## Protein content of the crude synaptosomal fraction from postnatal day 35 mouse frontal cortex (1 to 175 of 2803)

Frontal cortex of adolescent wild-type mice at postnatal day 35 was homogenized. A crude synaptosomal pellet was isolated with a commercial synaptic protein extraction reagent and analysed by label-free mass spectrometry. Such pellets contain nerve terminals together with attached glial membranes, myelin and free mitochondria.

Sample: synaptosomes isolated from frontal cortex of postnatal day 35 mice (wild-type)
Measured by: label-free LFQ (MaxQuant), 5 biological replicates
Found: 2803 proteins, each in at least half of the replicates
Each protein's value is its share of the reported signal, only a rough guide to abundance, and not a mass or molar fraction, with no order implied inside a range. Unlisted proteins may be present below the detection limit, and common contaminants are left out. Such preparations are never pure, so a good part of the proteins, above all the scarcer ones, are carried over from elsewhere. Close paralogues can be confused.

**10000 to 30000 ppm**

| symbol | accession | protein | known location |
| --- | --- | --- | --- |
| Acta1/Actc1/Acta2/… | P68134 | Actin, alpha skeletal muscle | cytoplasm and cytoskeleton |
| Aldoa | P05064 | Fructose-bisphosphate aldolase A | cytoplasm and myofibril |
| Atp1b1 | P14094 | Sodium/potassium-transporting ATPase subunit beta-1 | cell membrane and apical cell membrane |
| Atp5f1b | P56480 | ATP synthase F(1) complex catalytic subunit beta, mitochondrial | mitochondrion |
| Tubb2a | Q7TMM9 | Tubulin beta-2A chain | cytoplasm and cytoskeleton |
| Vdac1 | Q60932 | Non-selective voltage-gated ion channel VDAC1 | mitochondrion and cell membrane |

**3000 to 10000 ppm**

| symbol | protein id | protein name | known location |
| --- | --- | --- | --- |
| Aco2 | Q99KI0 | Aconitate hydratase, mitochondrial | mitochondrion |
| Actg1 | P63260 | Actin, cytoplasmic 2 | cytoplasm and cytoskeleton |
| Atp1a1 | Q8VDN2 | Sodium/potassium-transporting ATPase subunit alpha-1 | cell membrane and basolateral cell membrane |
| Atp1a3 | Q6PIC6 | Sodium/potassium-transporting ATPase subunit alpha-3 | cell membrane |
| Atp1b2 | P14231 | Sodium/potassium-transporting ATPase subunit beta-2 | cell membrane |
| Atp5f1a | Q03265 | ATP synthase F(1) complex subunit alpha, mitochondrial | mitochondrion and cell membrane |
| Atp5pb | Q9CQQ7 | ATP synthase peripheral stalk subunit b, mitochondrial | mitochondrion |
| Atp6v1b2 | P62814 | V-type proton ATPase subunit B, brain isoform | apical cell membrane and melanosome |
| Basp1 | Q91XV3 | Brain acid soluble protein 1 | cell membrane and cell projection |
| Camk2a | P11798 | Calcium/calmodulin-dependent protein kinase type II subunit alpha | cytoplasm and synapse |
| Cfl1 | P18760 | Cofilin-1 | nucleus and cytoplasm |
| Ckb | Q04447 | Creatine kinase B-type | cytoplasm and cytosol |
| Ckmt1 | P30275 | Creatine kinase U-type, mitochondrial | mitochondrion |
| Cltc | Q68FD5 | Clathrin heavy chain 1 | cytoplasmic vesicle membrane and membrane |
| Cnp | P16330 | 2',3'-cyclic-nucleotide 3'-phosphodiesterase | membrane and melanosome |
| Cox4i1 | P19783 | Cytochrome c oxidase subunit 4 isoform 1, mitochondrial | mitochondrion |
| Cox6b1 | P56391 | Cytochrome c oxidase subunit 6B1 | mitochondrion |
| Cs | Q9CZU6 | Citrate synthase, mitochondrial | mitochondrion |
| Dpysl2 | O08553 | Dihydropyrimidinase-related protein 2 | cytoplasm and cytosol |
| Eno1 | P17182 | Alpha-enolase | cytoplasm and cell membrane |
| Gapdh | P16858 | Glyceraldehyde-3-phosphate dehydrogenase | cytoplasm and cytosol |
| Glul | P15105 | Glutamine synthetase | cytoplasm and cytosol |
| Gnb1 | P62874 | Guanine nucleotide-binding protein G(I)/G(S)/G(T) subunit beta-1 |  |
| Got2 | P05202 | Aspartate aminotransferase, mitochondrial | mitochondrion and cell membrane |
| Gpm6a | P35802 | Neuronal membrane glycoprotein M6-a | cell membrane and cell projection |
| Hspa8 | P63017 | Heat shock cognate 71 kDa protein | cytoplasm and melanosome |
| Mbp | P04370 | Myelin basic protein | myelin membrane and cytoplasm |
| Mdh1 | P14152 | Malate dehydrogenase, cytoplasmic | cytoplasm and cytosol |
| Mdh2 | P08249 | Malate dehydrogenase, mitochondrial | mitochondrion |
| Mtco2 | P00405 | Cytochrome c oxidase subunit 2 | mitochondrion |
| Nsf | P46460 | Vesicle-fusing ATPase | cytoplasm |
| Pebp1 | P70296 | Phosphatidylethanolamine-binding protein 1 | cytoplasm |
| Pgk1 | P09411 | Phosphoglycerate kinase 1 | cytoplasm and cytosol |
| Pkm | P52480 | Pyruvate kinase PKM | cytoplasm and nucleus |
| Plp1 | P60202 | Myelin proteolipid protein | cell membrane and myelin membrane |
| Ppia | P17742 | Peptidyl-prolyl cis-trans isomerase A | cytoplasm and secreted |
| Rab3a | P63011 | Ras-related protein Rab-3A | cytoplasm and cytosol |
| Slc1a2 | P43006 | Excitatory amino acid transporter 2 | cell membrane |
| Slc1a3 | P56564 | Excitatory amino acid transporter 1 | cell membrane |
| Slc25a3 | Q8VEM8 | Solute carrier family 25 member 3 | mitochondrion |
| Slc25a4 | P48962 | ADP/ATP translocase 1 | mitochondrion and membrane |
| Slc25a5 | P51881 | ADP/ATP translocase 2 | mitochondrion and membrane |
| Slc6a1 | P31648 | Sodium- and chloride-dependent GABA transporter 1 | cell membrane and presynapse |
| Snap25 | P60879 | Synaptosomal-associated protein 25 | cytoplasm and perinuclear region |
| Stxbp1 | O08599 | Syntaxin-binding protein 1 | cytoplasm and cytosol |
| Syn1 | O88935 | Synapsin-1 | synapse and Golgi |
| Syn2 | Q64332 | Synapsin-2 | synapse |
| Syp | Q62277 | Synaptophysin | cytoplasmic vesicle and secretory vesicle |
| Syt1 | P46096 | Synaptotagmin-1 | cytoplasmic vesicle and secretory vesicle membrane |
| Thy1 | P01831 | Thy-1 membrane glycoprotein | cell membrane |
| Tpi1 | P17751 | Triosephosphate isomerase | cytoplasm |
| Tuba4a | P68368 | Tubulin alpha-4A chain | cytoplasm and cytoskeleton |
| Tubb2b | Q9CWF2 | Tubulin beta-2B chain | cytoplasm and cytoskeleton |
| Tubb4a | Q9D6F9 | Tubulin beta-4A chain | cytoplasm and cytoskeleton |
| Tubb5 | P99024 | Tubulin beta-5 chain | cytoplasm and cytoskeleton |
| Uchl1 | Q9R0P9 | Ubiquitin carboxyl-terminal hydrolase isozyme L1 | cytoplasm and endoplasmic reticulum |
| Uqcrc2 | Q9DB77 | Cytochrome b-c1 complex subunit 2, mitochondrial | mitochondrion |
| Ywhag | P61982 | 14-3-3 protein gamma | cytoplasm and cytosol |
| Ywhaz | P63101 | 14-3-3 protein zeta/delta | cytoplasm and melanosome |

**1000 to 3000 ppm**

| gene name | protein id | protein name | known location |
| --- | --- | --- | --- |
| Abi1 | Q8CBW3 | Abl interactor 1 | cytoplasm and nucleus |
| Acat1 | Q8QZT1 | Acetyl-CoA acetyltransferase, mitochondrial | mitochondrion |
| Aldoc | P05063 | Fructose-bisphosphate aldolase C |  |
| Ap2b1 | Q9DBG3 | AP-2 complex subunit beta | cell membrane and membrane |
| Ap2m1 | P84091 | AP-2 complex subunit mu | cell membrane and membrane |
| Arhgdia | Q99PT1 | Rho GDP-dissociation inhibitor 1 | cytoplasm |
| Asns | Q61024 | Asparagine synthetase [glutamine-hydrolyzing] |  |
| Atp1a2 | Q6PIE5 | Sodium/potassium-transporting ATPase subunit alpha-2 | membrane and cell membrane |
| Atp2b1 | G5E829 | Plasma membrane calcium-transporting ATPase 1 | cell membrane and basolateral cell membrane |
| Atp5f1c | Q91VR2 | ATP synthase F(1) complex subunit gamma, mitochondrial | mitochondrion |
| Atp5f1d | Q9D3D9 | ATP synthase F(1) complex subunit delta, mitochondrial | mitochondrion |
| Atp5me | Q06185 | ATP synthase F(0) complex subunit e, mitochondrial | mitochondrion |
| Atp5mf | P56135 | ATP synthase F(0) complex subunit f, mitochondrial | mitochondrion |
| Atp5mg | Q9CPQ8 | ATP synthase F(0) complex subunit g, mitochondrial | mitochondrion |
| Atp5pd | Q9DCX2 | ATP synthase peripheral stalk subunit d, mitochondrial | mitochondrion |
| Atp5po | Q9DB20 | ATP synthase peripheral stalk subunit OSCP, mitochondrial | mitochondrion |
| Atp6v0a1 | Q9Z1G4 | V-type proton ATPase 116 kDa subunit a 1 | cytoplasmic vesicle and clathrin-coated vesicle membrane |
| Atp6v1a | P50516 | V-type proton ATPase catalytic subunit A | cytoplasm and cytosol |
| Atp6v1e1 | P50518 | V-type proton ATPase subunit E 1 | apical cell membrane and cytoplasmic vesicle |
| Atp6v1g2 | Q9WTT4 | V-type proton ATPase subunit G 2 | melanosome and cytoplasmic vesicle |
| Atp6v1h | Q8BVE3 | V-type proton ATPase subunit H | cytoplasmic vesicle and clathrin-coated vesicle membrane |
| Bdh1 | Q80XN0 | D-beta-hydroxybutyrate dehydrogenase, mitochondrial | mitochondrion |
| Camk2b | P28652 | Calcium/calmodulin-dependent protein kinase type II subunit beta | cytoplasm and cytoskeleton |
| Canx | P35564 | Calnexin | endoplasmic reticulum and mitochondrion |
| Cntn1 | P12960 | Contactin-1 | cell membrane |
| Coro1a | O89053 | Coronin-1A | cytoplasm and cytoskeleton |
| Cox6c | Q9CPQ1 | Cytochrome c oxidase subunit 6C | mitochondrion |
| Cyc1 | Q9D0M3 | Cytochrome c1, heme protein, mitochondrial | mitochondrion |
| Cycs | P62897 | Cytochrome c, somatic | mitochondrion |
| Dlat | Q8BMF4 | Dihydrolipoyllysine-residue acetyltransferase component of pyruvate dehydrogenase complex, mitochondrial | mitochondrion |
| Dld | O08749 | Dihydrolipoyl dehydrogenase, mitochondrial | mitochondrion and nucleus |
| Dpysl3 | Q62188 | Dihydropyrimidinase-related protein 3 | cytoplasm and cell projection |
| Eef1a1 | P10126 | Elongation factor 1-alpha 1 | cytoplasm and nucleus |
| Eef1a2 | P62631 | Elongation factor 1-alpha 2 | endoplasmic reticulum |
| Eno2 | P17183 | Gamma-enolase | cytoplasm and cell membrane |
| Fkbp1a | P26883 | Peptidyl-prolyl cis-trans isomerase FKBP1A | cytoplasm and cytosol |
| Gap43 | P06837 | Neuromodulin | cell membrane and cell projection |
| Gls | D3Z7P3 | Glutaminase kidney isoform, mitochondrial | mitochondrion and cytoplasm |
| Glud1 | P26443 | Glutamate dehydrogenase 1, mitochondrial | mitochondrion and endoplasmic reticulum |
| Gnb2 | P62880 | Guanine nucleotide-binding protein G(I)/G(S)/G(T) subunit beta-2 | cytoplasm and perinuclear region |
| Got1 | P05201 | Aspartate aminotransferase, cytoplasmic | cytoplasm |
| Gpd2 | Q64521 | Glycerol-3-phosphate dehydrogenase, mitochondrial | mitochondrion |
| Gpi | P06745 | Glucose-6-phosphate isomerase | cytoplasm and secreted |
| Gpm6b | P35803 | Neuronal membrane glycoprotein M6-b | membrane and cell membrane |
| Hk1 | P17710 | Hexokinase-1 | mitochondrion and cytoplasm |
| Hspd1 | P63038 | 60 kDa heat shock protein, mitochondrial | mitochondrion |
| Hspe1 | Q64433 | 10 kDa heat shock protein, mitochondrial | mitochondrion |
| Idh3a | Q9D6R2 | Isocitrate dehydrogenase [NAD] subunit alpha, mitochondrial | mitochondrion |
| Idh3b | Q91VA7 | Isocitrate dehydrogenase |  |
| Ldha | P06151 | L-lactate dehydrogenase A chain | cytoplasm |
| Ldhb | P16125 | L-lactate dehydrogenase B chain | cytoplasm and mitochondrion |
| Lsamp | Q8BLK3 | Limbic system-associated membrane protein | cell membrane |
| Ly6h | Q9WUC3 | Lymphocyte antigen 6H | cell membrane |
| Mmut | P16332 | Methylmalonyl-CoA mutase, mitochondrial | mitochondrion and cytoplasm |
| Mrpl41 | Q9CQN7 | Large ribosomal subunit protein mL41 | mitochondrion |
| Ndufa4 | Q62425 | Cytochrome c oxidase subunit NDUFA4 | mitochondrion |
| Ndufa6 | Q9CQZ5 | NADH dehydrogenase [ubiquinone] 1 alpha subcomplex subunit 6 | mitochondrion |
| Ndufa8 | Q9DCJ5 | NADH dehydrogenase [ubiquinone] 1 alpha subcomplex subunit 8 | mitochondrion |
| Ndufs1 | Q91VD9 | NADH-ubiquinone oxidoreductase 75 kDa subunit, mitochondrial | mitochondrion |
| Negr1 | Q80Z24 | Neuronal growth regulator 1 | cell membrane |
| Nptn | P97300 | Neuroplastin | cell membrane and postsynaptic density |
| Ntm | Q99PJ0 | Neurotrimin | cell membrane |
| Oxct1 | Q9D0K2 | Succinyl-CoA:3-ketoacid coenzyme A transferase 1, mitochondrial | mitochondrion |
| Pacsin1 | Q61644 | Protein kinase C and casein kinase substrate in neurons protein 1 | cytoplasm and cell projection |
| Pdha1 | P35486 | Pyruvate dehydrogenase E1 component subunit alpha, somatic form, mitochondrial | mitochondrion |
| Pdhb | Q9D051 | Pyruvate dehydrogenase E1 component subunit beta, mitochondrial | mitochondrion |
| Pfn2 | Q9JJV2 | Profilin-2 | cytoplasm and cytoskeleton |
| Pgam1 | Q9DBJ1 | Phosphoglycerate mutase 1 |  |
| Phb2 | O35129 | Prohibitin-2 | mitochondrion and cytoplasm |
| Ppp2r1a | Q76MZ3 | Serine/threonine-protein phosphatase 2A 65 kDa regulatory subunit A alpha isoform | cytoplasm and nucleus |
| Ppp3ca | P63328 | Protein phosphatase 3 catalytic subunit alpha | cytoplasm and cell membrane |
| Prdx1 | P35700 | Peroxiredoxin-1 | cytoplasm |
| Prdx2 | Q61171 | Peroxiredoxin-2 | cytoplasm |
| Prdx3 | P20108 | Thioredoxin-dependent peroxide reductase, mitochondrial | mitochondrion and cytoplasm |
| Prdx5 | P99029 | Peroxiredoxin-5, mitochondrial | mitochondrion and cytoplasm |
| Prdx6 | O08709 | Peroxiredoxin-6 | cytoplasm and lysosome |
| Rab3d | P35276 | Ras-related protein Rab-3D | cell membrane |
| Rac1 | P63001 | Ras-related C3 botulinum toxin substrate 1 | cell membrane and melanosome |
| Rps27a | P62983 | Ubiquitin-ribosomal protein eS31 fusion protein | cytoplasm and nucleus |
| Rtn3 | Q9ES97 | Reticulon-3 | endoplasmic reticulum and Golgi |
| Sdha | Q8K2B3 | Succinate dehydrogenase [ubiquinone] flavoprotein subunit, mitochondrial | mitochondrion |
| Septin11 | Q8C1B7 | Septin-11 | cytoplasm and cytoskeleton |
| Septin7 | O55131 | Septin-7 | cytoplasm and chromosome |
| Sh3gl2 | Q62420 | Endophilin-A1 | cytoplasm and membrane |
| Shroom2 | A2ALU4 | Protein Shroom2 | apical cell membrane and cell junction |
| Sirpa | P97797 | Tyrosine-protein phosphatase non-receptor type substrate 1 | membrane |
| Slc25a12 | Q8BH59 | Electrogenic aspartate/glutamate antiporter SLC25A12, mitochondrial | mitochondrion |
| Slc25a22 | Q9D6M3 | Mitochondrial glutamate carrier 1 | mitochondrion |
| Snap91 | Q61548 | Clathrin coat assembly protein AP180 | cell membrane and membrane |
| Snca | O55042 | Alpha-synuclein | cytoplasm and membrane |
| Sncb | Q91ZZ3 | Beta-synuclein | cytoplasm |
| Sod1 | P08228 | Superoxide dismutase [Cu-Zn] | cytoplasm and nucleus |
| Sod2 | P09671 | Superoxide dismutase [Mn], mitochondrial | mitochondrion |
| Sptbn1 | Q62261 | Spectrin beta chain, non-erythrocytic 1 | cytoplasm and cytoskeleton |
| Sptbn2 | Q68FG2 | Spectrin beta chain |  |
| Stx1a | O35526 | Syntaxin-1A | cytoplasmic vesicle and secretory vesicle |
| Stx1b | P61264 | Syntaxin-1B | membrane |
| Syngr3 | Q8R191 | Synaptogyrin-3 | cytoplasmic vesicle and secretory vesicle |
| Tppp | Q7TQD2 | Tubulin polymerization-promoting protein | Golgi and cytoplasm |
| Tuba1a/Tuba3a | P68369 | Tubulin alpha-1A chain | cytoplasm and cytoskeleton |
| Tubb3 | Q9ERD7 | Tubulin beta-3 chain | cytoplasm and cytoskeleton |
| Uqcr10 | Q8R1I1 | Cytochrome b-c1 complex subunit 9 | mitochondrion |
| Uqcrc1 | Q9CZ13 | Cytochrome b-c1 complex subunit 1, mitochondrial | mitochondrion |
| Vamp2 | P63044 | Vesicle-associated membrane protein 2 | cytoplasmic vesicle and secretory vesicle |
| Vdac3 | Q60931 | Non-selective voltage-gated ion channel VDAC3 | mitochondrion and membrane |
| Vsnl1 | P62761 | Visinin-like protein 1 |  |
| Ywhab | Q9CQV8 | 14-3-3 protein beta/alpha | cytoplasm and melanosome |
| Ywhae | P62259 | 14-3-3 protein epsilon | nucleus and cytoplasm |
| Ywhah | P68510 | 14-3-3 protein eta | cytoplasm |
| Ywhaq | P68254 | 14-3-3 protein theta | cytoplasm |

Synaptic vesicle and release proteins (synaptophysin, synaptotagmin-1, synapsin-1, Rab3a) and CaMKII alpha rank high, along with many mitochondrial respiratory and TCA cycle enzymes. The myelin proteins Mbp and Plp1 and the astrocytic glutamate transporters Slc1a2 and Slc1a3 rank above synaptophysin, which shows that glial and myelin membranes co-purify substantially.